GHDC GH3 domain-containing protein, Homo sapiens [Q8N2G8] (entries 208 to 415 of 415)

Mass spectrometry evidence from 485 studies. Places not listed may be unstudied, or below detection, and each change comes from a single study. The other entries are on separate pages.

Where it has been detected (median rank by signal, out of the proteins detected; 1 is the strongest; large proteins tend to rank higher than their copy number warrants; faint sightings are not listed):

liver metastasis	no. 4000 of 7000 (1 study)
lymphoma cell lines	no. 4500 of 9100 (1 study)
colon goblet cells	no. 3900 of 6800 (1 study)
pelvis	no. 3500 of 5400 (1 study)
A549-hACE2 cells	no. 3900 of 6700 (1 study)
renal proximal tubular epithelial cells	no. 4100 of 7500 (1 study)
U251 cells	no. 3900 of 6600 (2 studies, 3400 to 4300)
RS4;11 cells	no. 3600 of 5800 (1 study)
MDA-MB-231-LM2 cells	no. 3500 of 5600 (1 study)
HEL cells	no. 3500 of 5500 (1 study)
bladder cancer cell lines	no. 3300 of 4900 (1 study)
HMy2.C1R cells	no. 4200 of 7700 (1 study)
soleus muscle	no. 3600 of 5800 (1 study)
NCI-H2030 cells	no. 3600 of 5600 (2 studies, 3000 to 4200)
anterior lens capsule	no. 3600 of 5500 (1 study)
H460 cells	no. 3900 of 6500 (1 study)
SD-1 cells	no. 3700 of 5700 (1 study)
bone marrow mesenchymal stromal cells	no. 3700 of 5800 (1 study)
A549-hACE2 cells (Homo sapiens with Severe acute respiratory syndrome coronavirus 2)	no. 4000 of 6700 (1 study)
GP2d cells	no. 4000 of 6700 (1 study)
colorectal cancer organoids	no. 3900 of 6300 (2 studies, 3600 to 4100)
SEM cells	no. 4400 of 8100 (1 study)
AMO-1 cells	no. 3500 of 5300 (1 study)
naive T cells	no. 3600 of 5400 (1 study)
breast	no. 4000 of 6600 (2 studies, 3700 to 4300)
K029A cells	no. 4000 of 6600 (1 study)
CD8+ CAR-T cells	no. 3900 of 6400 (1 study)
AGS cells	no. 3600 of 5300 (3 studies, 3300 to 4900)
Mono-Mac-6 cells	no. 3800 of 6000 (1 study)
blood outgrowth endothelial cells	no. 4500 of 8300 (1 study)
BT-20 cells	no. 4500 of 8100 (1 study)
myocardium	no. 3800 of 6000 (1 study)
RC-K8 cells	no. 4400 of 7800 (1 study)
pelvis bone marrow	no. 3700 of 5500 (1 study)
RKO cells	no. 4300 of 7300 (3 studies, 3100 to 4800)
right atrium	no. 3600 of 5200 (1 study)
Panc-1 cells	no. 4400 of 7800 (3 studies, 2500 to 5400)
LS1034 cells	no. 4400 of 7900 (1 study)
gastric cancer cell lines	no. 4300 of 7500 (1 study)
A549 cells (Homo sapiens with Human adenovirus C serotype 5)	no. 3700 of 5600 (1 study)
HFFF-TERT fibroblasts (Homo sapiens with human cytomegalovirus)	no. 3800 of 5800 (1 study)
foreskin fibroblasts	no. 4300 of 7200 (1 study)
HAP1 cells	no. 4300 of 7200 (6 studies, 3700 to 5500)
SH-SY5Y cells	no. 4700 of 8600 (8 studies, middle half 4300 to 4800)
iPSC-derived dopaminergic neurons	no. 4700 of 8800 (1 study)
HEK293T cells	no. 4300 of 7300 (12 studies, middle half 4000 to 4800)
mesenchymal stem cells	no. 4300 of 7200 (2 studies, 3900 to 4600)
DU145 cells	no. 3900 of 6000 (1 study)
HUVEC	no. 4800 of 8900 (2 studies, 4400 to 5200)
LS174T cells	no. 3900 of 6000 (1 study)
THP-1 macrophages (Homo sapiens with Vaccinia virus)	no. 4300 of 7200 (1 study)
HEK293 cells	no. 4400 of 7400 (18 studies, middle half 3700 to 5100)
SK-N-BE(2) cells (Homo sapiens with Human alphaherpesvirus 3)	no. 3800 of 5600 (1 study)
HEL92.1.7 cells	no. 3900 of 5800 (1 study)
differentiated neural progenitor cells	no. 3900 of 5900 (1 study)
synovial fibroblasts	no. 4000 of 6000 (1 study)
LNCaP AI cells	no. 4200 of 6700 (1 study)
tumor	no. 4100 of 6200 (1 study)
lung endothelial cells	no. 4800 of 8500 (1 study)
OCI-AML5 cells	no. 4000 of 5900 (1 study)
SK-MEL-2 cells	no. 4200 of 6600 (1 study)
LM2 cells	no. 4500 of 7400 (1 study)
T-REx-293 cells	no. 5000 of 8900 (1 study)
Merkel cell carcinoma xenograft tumor (Homo sapiens with Mus musculus)	no. 5500 of 11000 (1 study)
MCF7 cells	no. 4900 of 8400 (4 studies, 2600 to 5300)
A375 cells	no. 4800 of 8100 (3 studies, 4800 to 5600)
osteoblasts	no. 4500 of 7100 (1 study)
cardiac endothelial cells	no. 5000 of 8400 (1 study)
NCI-H1568 cells	no. 4600 of 7200 (1 study)
DLD-1 cells	no. 5200 of 9300 (2 studies, 4700 to 5700)
KBM-7 cells	no. 4700 of 7500 (1 study)
LP-1 cells	no. 4900 of 8100 (1 study)
Hep3B2.1-7 cells	no. 4500 of 6600 (1 study)
A431 cells	no. 4900 of 8000 (2 studies, 4800 to 5000)
HT-1080 cells	no. 5100 of 8500 (2 studies, 4900 to 5400)
VCaP cells	no. 4700 of 7100 (1 study)
U937 cells	no. 4600 of 6800 (2 studies, 4400 to 4800)
kidney endothelial cells	no. 5100 of 8500 (1 study)
induced pluripotent stem cells	no. 4900 of 7800 (6 studies, 3900 to 6500)
urothelial cells	no. 4900 of 7500 (1 study)
NCI-H1975 cells	no. 5000 of 7900 (1 study)
AsPC-1 cells	no. 4600 of 6700 (1 study)
hESC-derived organoids	no. 4800 of 7200 (1 study)
OPM-2 cells	no. 5100 of 8100 (1 study)
fibroblasts	no. 4900 of 7300 (3 studies, 3200 to 5000)
transplanted colon organoids	no. 4700 of 6700 (1 study)
SUM159PT cells	no. 4800 of 7200 (1 study)
NALM-6 cells	no. 5200 of 8100 (1 study)
mammary xenograft tumor (Homo sapiens with Mus musculus)	no. 5200 of 8100 (1 study)
iPSC-derived neurons	no. 5200 of 8100 (3 studies, 4200 to 5500)
fibroblasts (Homo sapiens with Murine respirovirus)	no. 5000 of 7300 (1 study)
PSN1 cells	no. 5500 of 8900 (1 study)
placenta barrier model	no. 4900 of 7000 (1 study)
MCF7 and T47D cells	no. 5100 of 7400 (1 study)
colon organoids	no. 5100 of 7500 (1 study)
embryonic stem cells	no. 5600 of 9000 (3 studies, 3900 to 5600)
urothelial cells (Homo sapiens with BK polyomavirus)	no. 5200 of 7500 (1 study)
ARPE-19 cells	no. 5500 of 8300 (1 study)
embryoid bodies	no. 5900 of 9500 (1 study)
SNU-C5 cells (Homo sapiens with Escherichia coli)	no. 6200 of 9100 (1 study)

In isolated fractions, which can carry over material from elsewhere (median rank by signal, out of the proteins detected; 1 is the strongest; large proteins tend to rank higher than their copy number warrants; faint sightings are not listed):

SK-BR-3 cells, membranes	no. 350 of 2500 (1 study)
P493-6 cells, membranes	no. 420 of 2700 (1 study)
HEK293T cells, SEC61b-positive ER membrane vesicles	no. 390 of 1700 (1 study)
retina, RIPA buffer extract	no. 780 of 4600 (1 study)
HEK293T cells, REEP5-positive ER membrane vesicles	no. 740 of 3700 (1 study)
liver, microsomes	no. 800 of 3800 (1 study)
PNT2 cells, membranes	no. 850 of 3000 (1 study)
A549 cells, early endosomes (Homo sapiens with Influenza A virus)	no. 2200 of 7400 (1 study)

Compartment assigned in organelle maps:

endoplasmic reticulum	Flp-In 293 cells, liver, HEK293 cells, SGBS adipocytes, U2OS cells, THP-1 cells, A549 cells

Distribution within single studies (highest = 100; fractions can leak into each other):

SK-BR-3 cells 100, HCC1954 cells 53, HCC1937 cells 50, BT-549 cells 50, down to LCC2 cells 28
T47D cells 100, HCC1419 cells 57, MDA-MB-157 cells 41, SUM149PT cells 41, down to HCC38 cells 32
hepatocytes 100, Kupffer cells 37, hepatic stellate cells 35, liver sinusoidal endothelial cells 9
MM1 cells 100, HL-60 cells 60, SKM-1 cells 55, OCI-AML2 cells 53, down to Kasumi-1 cells 7
RPMI-7951 cells 100, G-361 cells 99, SK-MEL-3 cells 99, SK-MEL-1 cells 48, down to A375 cells 29
PEER cells 100, BE-13 cells 89, TANOUE cells 79, COG-LL-394h cells 72, down to NALL-1 cells 24
TT cells 100, SU.86.86 cells 30, KYSE-270 cells 25, COR-L24 cells 3
SK-BR-3 cells membranes 100, PNT2 cells membranes 48, Caco-2 cells membranes 29
PLC/PRF/5 cells 100, Hep3B cells 75, HepG2 cells 62, SNU-387 cells 61, down to HLF cells 4
GIN8 cells 100, GIN28 cells 55, GIN31 cells 41, astrocytes 33
GIN8 cells membranes 100, GIN31 cells membranes 55, GIN28 cells membranes 36, astrocytes membranes 19
fractions of HEK293T cells: REEP5-positive ER membrane vesicles 100, microsomes 10, whole 3
fractions of HEK293T cells: SEC61b-positive ER membrane vesicles 100, microsomes 18, whole 10
fractions of MDA-MB-231 cells: blebbisomes 100, large extracellular vesicles 66, motile vesicles 58, small extracellular vesicles 27

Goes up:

human 22Rv1 prostate cancer cells vs human RWPE-1 benign prostate epithelial cells | 22Rv1 prostate cancer cells vs benign RWPE-1 cells, both in MEM | 1.8x (n=3)
human bone marrow-derived mesenchymal stromal cells expanded in culture | adipogenic differentiation (14 days) vs undifferentiated | 2.3x (n=5)
engineered cardiac microtissues from human embryonic stem cell-derived cardiomyocytes and fibroblasts | hESC-macrophage engraftment vs no macrophages, day 3 | 2x (n=7)
cultured human cells (FamC set) | Torin plus ATR inhibitor vs Torin alone | 1.4x (n=4)
cultured human cells (FamB set) | Torin plus ATR inhibitor vs Torin alone | 1.4x (n=4)
cultured human cells | FBL knockdown vs scrambled control, 96 h | 1.4x (n=3)
cultured human cells | STM METTL3 inhibitor vs DMSO | 1.6x (n=4)
human HEK293 cells | FLAG-UPF3A overexpression vs wild type | quantified only in UPF3A overexpression (n=4)
human HEK cells with inducible His-tagged SPG7 | doxycycline-induced SPG7 E409Q vs uninduced (DMSO) | 1.5x (n=5)
human HEK293T cells | MG132 vs DMSO in cysteine-free medium | 2.4x (n=4)
CD34-positive hematopoietic stem cells from mobilized peripheral blood of healthy donors, expanded in vitro | 14 days on 3D PDMS scaffolds vs day 0 | 1.5x (n=4)
human HMC3 microglial cells | narciclasine (24 h) vs DMSO | 1.7x (n=3)
human HMC3 microglial cells | Torin2 (24 h) vs DMSO | 2.1x (n=3)
human Ff-I01 iPSCs differentiated into hepatocyte-like cells in 2D culture | day 4 of differentiation vs day 0 iPSCs | 2.4x (n=2)
human Ff-I01 iPSCs differentiated into hepatocyte-like cells in 2D culture | day 7 of differentiation vs day 0 iPSCs | 2.4x (n=3)
human Ff-I01 iPSCs differentiated into hepatocyte-like cells in 2D culture | day 9 of differentiation vs day 0 iPSCs | 1.9x (n=3)
human Ff-I01 iPSCs differentiated into hepatocyte-like cells in 2D culture | day 11 of differentiation vs day 0 iPSCs | 1.7x (n=3); this study has 3 more such comparisons
human Jurkat T cells | activation for 18 h vs unstimulated | 1.6x (n=3)
human K029A melanoma cells | pitavastatin (24 h) vs DMSO, in BRAF-inhibitor resistant cells | 1.3x (n=3)
human LNCaP prostate cancer cells vs human RWPE-1 benign prostate epithelial cells | LNCaP prostate cancer cells vs benign RWPE-1 cells, both in MEM | 1.8x (n=3)
human LNCaP cells grown in charcoal-stripped serum medium | 10 nM R1881 vs ethanol vehicle | 1.8x (n=3)
human LNCaP cells | compound T (48 h) vs DMSO | 1.6x (n=3)
monocyte-derived myeloid cells from healthy human blood donors vs monocytes from healthy human blood donors | M1 macrophages vs monocytes | 2.4x (n=3)
human MCF7 breast cancer cells | STARD7 shRNA knockdown vs control shRNA | 2x (n=3)
human MDA-MB-231 triple-negative breast cancer cells | radioresistant vs parental (radiosensitive) | 2.5x (n=3)
human MDA-MB-435 cells | CPYPP (10 µM, 24 h) vs untreated | 1.5x (n=2)
human NCI-H510 small cell lung cancer cells with doxycycline-inducible ONECUT2 | ONECUT2 induction with doxycycline vs uninduced | 1.7x (n=4)
human PANC-1 pancreatic cancer cells | RMC-7977 (168 h) vs DMSO | 1.6x (n=3)
human RD embryonal rhabdomyosarcoma cells | STAU1 knockdown vs control | 2.1x (n=3)
human ReNcell neural stem cells differentiated into neurons | day 8 vs day 0 of neuronal induction, 2D culture | 2.4x (n=2)
human ReNcell neural stem cells differentiated into neurons | day 18 vs day 0 of neuronal induction, 2D culture | 3.1x (n=2)
human ReNcell neural stem cells differentiated into neurons | day 18 vs day 0 of neuronal induction, 3D culture | 2.1x (n=2)
human SH-SY5Y neuroblastoma cells | retinoic acid in 10% FBS for 6 days vs undifferentiated | 3.7x (n=3)
human SH-SY5Y neuroblastoma cells | retinoic acid then retinoic acid plus TPA in 10% FBS for 6 days vs undifferentiated | 3.3x (n=3)
chromatin fraction of human U2OS ARH3 knockout cells | olaparib vs DMSO, both ARH3 knockout with 90 min H2O2 | 2.5x (n=4)
human U937 promonocytic cells | DON vs untreated | 1.5x (n=3)
human U937 promonocytic cells | DON plus prostratin vs untreated | 1.6x (n=3)

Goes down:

human C3A hepatocellular carcinoma cells | 3D culture vs 2D culture | 2x (n=3)
colon tissue from colorectal cancer patients | colorectal cancer tumor vs adjacent normal tissue | 1.6x (n=45)
embryoid bodies differentiated from human hi12 iPSCs vs human hi12 induced pluripotent stem cells | embryoid bodies vs iPSCs | 1.4x (n=3)
human HEK293 cells | COX6B1 knockout vs wild type | 1.5x (n=3)
mitoplasts from human HEK293 cells | ATPAF1, ATPAF2 and FMC1 triple knockout vs wild type | 2x (n=2)
human HEK293T cells | MLN4924 (2 µM, 24 h) vs DMSO | 1.6x (n=3)
human HEK293T cells | chronic heat stress 39 °C for 4 days vs 37 °C, wild type | 1.5x (n=3)
human HEK293T cells | chronic heat stress 39 °C for 1 day vs 37 °C, Hsp90α knockout | 1.6x (n=3)
human HEK293T cells | chronic heat stress 39 °C for 4 days vs 37 °C, Hsp90α knockout | 1.8x (n=3)
human HEK293T cells | chronic heat stress 39 °C for 1 day vs 37 °C, Hsp90β knockout | 1.6x (n=3)
human HEK293T cells | miR-34a vs negative control siRNA | 1.4x (n=5)
NP-40-insoluble fraction of human IMR90 lung fibroblasts | replicative senescent vs proliferative, both ATP-supplemented | 1.6x (n=4)
total lysate of human IMR90 lung fibroblasts | replicative senescent vs proliferative | 1.7x (n=4)
proliferative early-passage human IMR90 lung fibroblasts | Inflachromene (5 days) vs untreated | 1.8x (n=3)
human IMR90 lung fibroblasts | replicative senescence vs proliferative cells | 1.9x (n=4)
H9 human embryonic stem cells differentiating into induced neurons by NGN2 induction | day 1 vs day 0 of neuronal differentiation | 1.3x (n=2)
H9 human embryonic stem cells differentiating into induced neurons by NGN2 induction | day 2 vs day 0 of neuronal differentiation | 1.4x (n=2)
H9 human embryonic stem cells differentiating into induced neurons by NGN2 induction | day 4 vs day 0 of neuronal differentiation | 1.4x (n=2)
human induced pluripotent stem cells 201B7 vs human dermal fibroblasts HDF1388 in culture | iPSC 201B7 vs parental dermal fibroblasts | 2.5x (n=3)
human iPSC-derived endothelial cells vs human induced pluripotent stem cells | iPSC-derived endothelial cells (day 21) vs undifferentiated iPSCs | quantified only in iPSC (n=3)
human KOLF2.1J iPSCs differentiated into neurons in culture | day 28 of neuronal differentiation vs undifferentiated iPSCs | 1.7x (n=5)
human K029A melanoma cells | chronic BRAF-inhibitor resistant vs parental, both DMSO-treated | 1.5x (n=3)
membrane proteins from human lung adenocarcinoma cell lines | CL1-5 cell line vs CL1-0 cell line | 2.1x (n=3)
early-stage non-small cell lung cancer tumours | large cell neuroendocrine carcinoma vs adenocarcinoma | 1.3x (n=10)
in vitro polarized macrophages derived from blood monocytes of healthy donors | M1 polarization (LPS + IFN-gamma) vs M2 polarization (IL-4 + IL-13) | 2.1x (n=3)
human PC3 prostate cancer cells vs human RWPE-1 benign prostate epithelial cells | PC3 prostate cancer cells vs benign RWPE-1 cells, both in MEM | 1.6x (n=3)
laser-microdissected cells from formalin-fixed prostate tissue of a patient with signet ring cell carcinoma | signet ring carcinoma cells vs non-cancerous epithelial cells | 2x (n=3)
human SUM159 breast cancer cells | MZ1-resistant vs parental | quantified only in parental (n=4)
human UM-Chor1 chordoma cells expressing Cas9 | TBXT-inhibiting DARPin D4 vs control DARPin E3_5, both with non-targeting sgRNA | 1.6x (n=3)
human UM-Chor1 chordoma cells expressing Cas9 | TBXT-inhibiting DARPin D4 vs control DARPin E3_5, both with IGFBP3 knockout | 1.6x (n=3)
tissue-engineered human veins | reconditioning with whole blood vs decellularized | 1.6x (n=15)

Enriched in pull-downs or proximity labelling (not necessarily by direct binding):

StcE E447D mucin pull-downs from human Capan-2 pancreatic cancer cell lysate vs human Capan-2 pancreatic cancer cell lysate | StcE E447D pull-down vs unenriched lysate | 440x (n=3)
GFP pull-downs from human cultured epithelial cells | TXNDC15-GFP pull-down vs control IP | 6.3x (n=2)
Strep-Tactin pull-downs from human HEK293 Jump-In cells expressing Strep-HA tagged bait | SLC6A8 wild-type pull-down vs GFP alone | quantified only in SLC6A8 WT (n=2)
anti-FLAG pull-downs from human HEK293T cells co-expressing FICD and PLD3 | FICD-FLAG pull-down vs untagged FICD control | quantified only in FICD-FLAG bait (n=3)
StcE E447D mucin pull-downs from human K562 leukemia cell lysate vs human K562 leukemia cell lysate | StcE E447D pull-down vs unenriched lysate | 130x (n=3)

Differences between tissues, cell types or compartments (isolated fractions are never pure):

Homo sapiens CD4+ T cells | membrane/organelle fraction vs cytosol, resting cells | 3.7x higher (n=3)
cortical brain tissue of healthy adult humans | isolated cerebral vessels vs bulk cortical tissue | 2.3x higher (n=4)
Homo sapiens | foreskin fibroblasts vs H9 embryonic stem cells | 1.5x higher (n=3)
Homo sapiens | immortalized HCMEC/D3 cells vs primary HBMVEC | 3.2x higher (n=3)
human HEK293T cells expressing cleavable epitope-tagged SEC61b | microsomes vs cell lysate | 1.6x higher (n=3)
Homo sapiens | hepatic stellate cells vs hepatocytes | 2.8x lower (n=3)
Homo sapiens | HepG2 cells vs PH5CH hepatocytes | 2.1x higher (n=3)
Homo sapiens | HLE cells vs PH5CH hepatocytes | 2.5x lower (n=3)
Homo sapiens | HT-29 cells vs iPSCs | 1.3x higher (n=3)
Homo sapiens | liver sinusoidal endothelial cells vs hepatocytes | 10x lower (n=3)

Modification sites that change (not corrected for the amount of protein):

S87 phosphorylation (Q8N2G8): human OVCAR5 ovarian cancer cells | cisplatin for 24 h vs untreated, V5 control cells | quantified only in V5 untreated (n=4)